# GlcCer 18:2;O2/18:0

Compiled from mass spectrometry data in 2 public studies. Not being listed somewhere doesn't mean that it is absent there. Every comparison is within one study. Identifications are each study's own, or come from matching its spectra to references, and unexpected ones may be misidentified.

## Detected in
  brain (Mus musculus)  2 studies
  HAP1 cells (Homo sapiens)  1 study
  HEK293 cells (Homo sapiens)  1 study

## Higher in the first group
  GBA1 knockout vs wild type [human HEK293 cells]: 2.9x (n=15)

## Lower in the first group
  homozygous GBA1 E326K knock-in vs wild type [brain hemisphere of GBA1 E326K knock-in mice on a C57Bl/6 background]: 1.9x (n=10)
  GBA1 L444P variant vs wild type [human HEK293 cells]: 1.9x (n=14)